Proteome response of DDI2-knockout human Hap1 cells to chloroquine

DDI2 is an aspartic protease that cleaves and activates the transcription factor NRF1 (NFE2L1), which controls proteasome gene expression. Hap1 cells lacking DDI2 were treated with chloroquine, a weak base that accumulates in lysosomes, raises their pH and blocks lysosomal degradation and autophagy, and compared with untreated DDI2-knockout cells.

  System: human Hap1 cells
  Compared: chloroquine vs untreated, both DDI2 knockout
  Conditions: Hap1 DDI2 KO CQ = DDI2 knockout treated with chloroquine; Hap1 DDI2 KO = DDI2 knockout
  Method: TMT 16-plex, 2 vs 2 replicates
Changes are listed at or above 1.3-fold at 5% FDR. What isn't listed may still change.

Of 6791 proteins compared, 197 were higher and 30 lower in “Hap1 DDI2 KO CQ” than in “Hap1 DDI2 KO”.

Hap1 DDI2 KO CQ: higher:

| gene | accession | factor | same direction in |
| --- | --- | --- | --- |
| TMEM59 | Q9BXS4 | 20x | 2/2 |
| CCN2 | P29279 | 15x | 2/2 |
| LAPTM4A | Q15012 | 14x | 2/2 |
| NDFIP1 | Q9BT67 | 12x | 2/2 |
| APLP2 | Q06481 | 10x | 2/2 |
| ITM2B | Q9Y287 | 10x | 2/2 |
| PLEKHB2 | Q96CS7 | 10x | 2/2 |
| CRIM1 | Q9NZV1 | 9.2x | 2/2 |
| ITM2A | O43736 | 9x | 2/2 |
| ITM2C | Q9NQX7 | 8.2x | 2/2 |
| GINM1 | Q9NU53 | 7.8x | 2/2 |
| SGCE | O43556 | 7.7x | 2/2 |
| APP | P05067 | 7.5x | 2/2 |
| TNFRSF10D | Q9UBN6 | 7.4x | 2/2 |
| NRSN2 | Q9GZP1 | 7.1x | 2/2 |
| RNF130 | Q86XS8 | 6.4x | 2/2 |
| LDLR | P01130 | 6.2x | 2/2 |
| PDGFRA | P16234 | 6x | 2/2 |
| TAX1BP1 | Q86VP1 | 5.9x | 2/2 |
| IREB2 | P48200 | 5.9x | 2/2 |
| BRD9 | Q9H8M2 | 5.6x | 2/2 |
| NCOA4 | Q13772 | 5.5x | 2/2 |
| MANSC1 | Q9H8J5 | 5.3x | 2/2 |
| SPINT2 | O43291 | 5.2x | 2/2 |
| RNF149 | Q8NC42 | 5.2x | 2/2 |
| NBR1 | Q14596 | 5x | 2/2 |
| MFAP3L | O75121 | 4.6x | 2/2 |
| LRRN1 | Q6UXK5 | 4.5x | 2/2 |
| FAT1 | Q14517 | 4.4x | 2/2 |
| TNFRSF1A | P19438 | 4.4x | 2/2 |
| CTSF | Q9UBX1 | 4.2x | 2/2 |
| CLU | P10909 | 4.1x | 2/2 |
| FAM234B | A2RU67 | 4x | 2/2 |
| PCDHB5 | Q9Y5E4 | 4x | 2/2 |
| CDH6 | P55285 | 3.9x | 2/2 |
| LGR4 | Q9BXB1 | 3.9x | 2/2 |
| PROM1 | O43490 | 3.8x | 2/2 |
| IFNGR1 | P15260 | 3.8x | 2/2 |
| IL6ST | P40189 | 3.6x | 2/2 |
| CALCOCO2 | Q13137 | 3.5x | 2/2 |
| JAG1 | P78504 | 3.5x | 2/2 |
| CERK | Q8TCT0 | 3.5x | 2/2 |
| GPC3 | P51654 | 3.5x | 2/2 |
| CACHD1 | Q5VU97 | 3.4x | 2/2 |
| PLD3 | Q8IV08 | 3.3x | 2/2 |
| GPC4 | O75487 | 3.2x | 2/2 |
| SERINC3 | Q13530 | 3.1x | 2/2 |
| SQSTM1 | Q13501 | 3x | 2/2 |
| MFGE8 | Q08431 | 3x | 2/2 |
| TSPAN3 | O60637 | 3x | 2/2 |
| ZDHHC20 | Q5W0Z9 | 3x | 2/2 |
| SLC38A2 | Q96QD8 | 2.9x | 2/2 |
| BACE1 | P56817 | 2.9x | 2/2 |
| PSAP | P07602 | 2.8x | 2/2 |
| KIRREL1 | Q96J84 | 2.8x | 2/2 |
| UBL3 | O95164 | 2.8x | 2/2 |
| NOTCH2 | Q04721 | 2.8x | 2/2 |
| F2R | P25116 | 2.7x | 2/2 |
| FGFR1 | P11362 | 2.7x | 2/2 |
| GOLGA7 | Q7Z5G4 | 2.7x | 2/2 |
| PCDHGC3 | Q9UN70 | 2.7x | 2/2 |
| SDC2 | P34741 | 2.7x | 2/2 |
| SDC4 | P31431 | 2.7x | 2/2 |
| BMPR1A | P36894 | 2.6x | 2/2 |
| HLA-B | P01889 | 2.6x | 2/2 |
| NRP1 | O14786 | 2.6x | 2/2 |
| ARRDC3 | Q96B67 | 2.5x | 2/2 |
| DCBLD2 | Q96PD2 | 2.5x | 2/2 |
| HLA-A | P04439 | 2.5x | 2/2 |
| SEMA6A | Q9H2E6 | 2.4x | 2/2 |
| SDCBP | O00560 | 2.4x | 2/2 |
| SEZ6L2 | Q6UXD5 | 2.4x | 2/2 |
| NEU1 | Q99519 | 2.4x | 2/2 |
| CD63 | P08962 | 2.4x | 2/2 |
| MPZL1 | O95297 | 2.3x | 2/2 |
| FZD6 | O60353 | 2.3x | 2/2 |
| CCPG1 | Q9ULG6 | 2.3x | 2/2 |
| PPP1R14C | Q8TAE6 | 2.3x | 2/2 |
| NCR3LG1 | Q68D85 | 2.3x | 2/2 |
| EPHB3 | P54753 | 2.3x | 2/2 |
| EPHA5 | P54756 | 2.3x | 2/2 |
| EPHA7 | Q15375 | 2.2x | 2/2 |
| PTTG1IP | P53801 | 2.2x | 2/2 |
| LRP12 | Q9Y561 | 2.2x | 2/2 |
| STEAP3 | Q658P3 | 2.2x | 2/2 |
| APOE | P02649 | 2.2x | 2/2 |
| IDI1 | Q13907 | 2.2x | 2/2 |
| PRSS12 | P56730 | 2.2x | 2/2 |
| TPRG1L | Q5T0D9 | 2.2x | 2/2 |
| NOTCH1 | P46531 | 2.2x | 2/2 |
| TTYH3 | Q9C0H2 | 2.1x | 2/2 |
| PTPRS | Q13332 | 2.1x | 2/2 |
| CD46 | P15529 | 2.1x | 2/2 |
| EPHA3 | P29320 | 2.1x | 2/2 |
| CDH2 | P19022 | 2.1x | 2/2 |
| SLC4A2 | P04920 | 2.1x | 2/2 |
| PRNP | P04156 | 2x | 2/2 |
| STOM | P27105 | 2x | 2/2 |
| ADAM10 | O14672 | 2x | 2/2 |
| COX6B1 | P14854 | 2x | 2/2 |
| CDH4 | P55283 | 2x | 2/2 |
| JAM2 | P57087 | 2x | 2/2 |
| LGALS8 | O00214 | 2x | 2/2 |
| MVD | P53602 | 1.9x | 2/2 |
| CD9 | P21926 | 1.9x | 2/2 |
| LINGO1 | Q96FE5 | 1.9x | 2/2 |
| NECTIN2 | Q92692 | 1.9x | 2/2 |
| ADGRE5 | P48960 | 1.9x | 2/2 |
| TPBG | Q13641 | 1.9x | 2/2 |
| TOLLIP | Q9H0E2 | 1.9x | 2/2 |
| FBLN1 | P23142 | 1.9x | 2/2 |
| UNC119B | A6NIH7 | 1.9x | 2/2 |
| ADAM9 | Q13443 | 1.9x | 2/2 |
| TFRC | P02786 | 1.8x | 2/2 |
| QSOX1 | O00391 | 1.8x | 2/2 |
| SPINT1 | O43278 | 1.8x | 2/2 |
| LRP6 | O75581 | 1.8x | 2/2 |
| SDC1 | P18827 | 1.8x | 2/2 |
| ACO1 | P21399 | 1.8x | 2/2 |
| SLC17A5 | Q9NRA2 | 1.8x | 2/2 |
| ADGRL2 | O95490 | 1.8x | 2/2 |
| ACAT2 | Q9BWD1 | 1.8x | 2/2 |
| ABHD17B | Q5VST6 | 1.8x | 2/2 |
| EPHB2 | P29323 | 1.8x | 2/2 |
| CD81 | P60033 | 1.8x | 2/2 |
| FYN | P06241 | 1.8x | 2/2 |
| PI4K2B | Q8TCG2 | 1.8x | 2/2 |
| GATM | P50440 | 1.7x | 2/2 |
| SLC2A14 | Q8TDB8 | 1.7x | 2/2 |
| CD151 | P48509 | 1.7x | 2/2 |
| MVK | Q03426 | 1.7x | 2/2 |
| EFNB1 | P98172 | 1.7x | 2/2 |
| HSPA13 | P48723 | 1.7x | 2/2 |
| KCT2 | Q8NC54 | 1.7x | 2/2 |
| GABARAPL2 | P60520 | 1.7x | 2/2 |
| GGPS1 | O95749 | 1.7x | 2/2 |
| LSS | P48449 | 1.7x | 2/2 |
| ATP2C1 | P98194 | 1.7x | 2/2 |
| HVCN1 | Q96D96 | 1.7x | 2/2 |
| IGF2R | P11717 | 1.6x | 2/2 |
| TMEM30A | Q9NV96 | 1.6x | 2/2 |
| CXADR | P78310 | 1.6x | 2/2 |
| IDH1 | O75874 | 1.6x | 2/2 |
| SLC9A1 | P19634 | 1.6x | 2/2 |
| LAMP1 | P11279 | 1.6x | 2/2 |
| EPHA2 | P29317 | 1.6x | 2/2 |
| PEPD | P12955 | 1.6x | 2/2 |
| SCARB1 | Q8WTV0 | 1.6x | 2/2 |
| JAM3 | Q9BX67 | 1.6x | 2/2 |
| NUTF2 | P61970 | 1.6x | 2/2 |
| RELL1 | Q8IUW5 | 1.6x | 2/2 |
| UAP1L1 | Q3KQV9 | 1.6x | 2/2 |
| ECE1 | P42892 | 1.6x | 2/2 |
| TGOLN2 | O43493 | 1.6x | 2/2 |
| FDPS | P14324 | 1.6x | 2/2 |
| UXS1 | Q8NBZ7 | 1.6x | 2/2 |
| PI4K2A | Q9BTU6 | 1.5x | 2/2 |
| FLT4 | P35916 | 1.5x | 2/2 |
| TM9SF2 | Q99805 | 1.5x | 2/2 |
| CLCN7 | P51798 | 1.5x | 2/2 |
| SLC19A1 | P41440 | 1.5x | 2/2 |
| SEMA4C | Q9C0C4 | 1.5x | 2/2 |
| SLC7A2 | P52569 | 1.5x | 2/2 |
| PMM2 | O15305 | 1.5x | 2/2 |
| ABCA3 | Q99758 | 1.5x | 2/2 |
| HS1BP3 | Q53T59 | 1.5x | 2/2 |
| ENO1 | P06733 | 1.5x | 2/2 |
| ATP1B1 | P05026 | 1.5x | 2/2 |
| SPNS1 | Q9H2V7 | 1.5x | 2/2 |
| NARF | Q9UHQ1 | 1.5x | 2/2 |
| SLC2A1 | P11166 | 1.5x | 2/2 |
| STEAP1 | Q9UHE8 | 1.5x | 2/2 |
| GNPDA1 | P46926 | 1.4x | 2/2 |
| PCYT2 | Q99447 | 1.4x | 2/2 |
| FASN | P49327 | 1.4x | 2/2 |
| ACSL4 | O60488 | 1.4x | 2/2 |
| AKR1B1 | P15121 | 1.4x | 2/2 |
| CERT1 | Q9Y5P4 | 1.4x | 2/2 |
| GLG1 | Q92896 | 1.4x | 2/2 |
| ATP1A1 | P05023 | 1.4x | 2/2 |
| ITGA6 | P23229 | 1.4x | 2/2 |
| ATP1A3 | P13637 | 1.4x | 2/2 |
| DLST | P36957 | 1.4x | 2/2 |
| DNAJC6 | O75061 | 1.4x | 2/2 |
| MMAB | Q96EY8 | 1.4x | 2/2 |
| RALA | P11233 | 1.4x | 2/2 |
| CSNK1G3 | Q9Y6M4 | 1.4x | 2/2 |
| ATP1B3 | P54709 | 1.4x | 2/2 |
| PTGFRN | Q9P2B2 | 1.4x | 2/2 |
| FAM136A | Q96C01 | 1.3x | 2/2 |
| GPR107 | Q5VW38 | 1.3x | 2/2 |
| HSPB1 | P04792 | 1.3x | 2/2 |
| RRAGC | Q9HB90 | 1.3x | 2/2 |
| PRRC2B | Q5JSZ5 | 1.3x | 2/2 |
| NRAS | P01111 | 1.3x | 2/2 |
| EFHD2 | Q96C19 | 1.3x | 2/2 |
| UBE2N | P61088 | 1.3x | 2/2 |

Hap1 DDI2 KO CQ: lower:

| gene name | protein id | factor | same direction in |
| --- | --- | --- | --- |
| NTHL1 | P78549 | 3.4x | 2/2 |
| FDX1 | P10109 | 2.9x | 2/2 |
| IFIT2 | P09913 | 2.8x | 2/2 |
| ELP3 | Q9H9T3 | 2.4x | 2/2 |
| CLN5 | O75503 | 2.3x | 2/2 |
| DDX11 | Q96FC9 | 2.1x | 2/2 |
| FECH | P22830 | 2x | 2/2 |
| POLE | Q07864 | 1.9x | 2/2 |
| HEXA | P06865 | 1.8x | 2/2 |
| THAP4 | Q8WY91 | 1.8x | 2/2 |
| DNA2 | P51530 | 1.8x | 2/2 |
| MAK16 | Q9BXY0 | 1.7x | 2/2 |
| SIL1 | Q9H173 | 1.7x | 2/2 |
| DPH1 | Q9BZG8 | 1.7x | 2/2 |
| SLC25A17 | O43808 | 1.7x | 2/2 |
| PPAT | Q06203 | 1.7x | 2/2 |
| POLD1 | P28340 | 1.7x | 2/2 |
| CNOT8 | Q9UFF9 | 1.6x | 2/2 |
| PRIM2 | P49643 | 1.6x | 2/2 |
| POLR3C | Q9BUI4 | 1.5x | 2/2 |
| ARG2 | P78540 | 1.5x | 2/2 |
| NUFIP1 | Q9UHK0 | 1.5x | 2/2 |
| GNL3 | Q9BVP2 | 1.5x | 2/2 |
| KIF20A | O95235 | 1.5x | 2/2 |
| SCO2 | O43819 | 1.5x | 2/2 |
| PTCD2 | Q8WV60 | 1.4x | 2/2 |
| NT5DC2 | Q9H857 | 1.4x | 2/2 |
| KIF15 | Q9NS87 | 1.3x | 2/2 |
| IFT74 | Q96LB3 | 1.3x | 2/2 |
| ZWINT | O95229 | 1.3x | 2/2 |

Lysosomally degraded membrane proteins such as TMEM59, LAPTM4A, APP, APLP2 and the ITM2 family rise strongly, as do the autophagy receptors NBR1, TAX1BP1 and NCOA4. The rise in NCOA4, which delivers ferritin to lysosomes, and in IREB2, with a fall in the iron-dependent enzyme FECH, fits reduced release of iron from blocked lysosomes.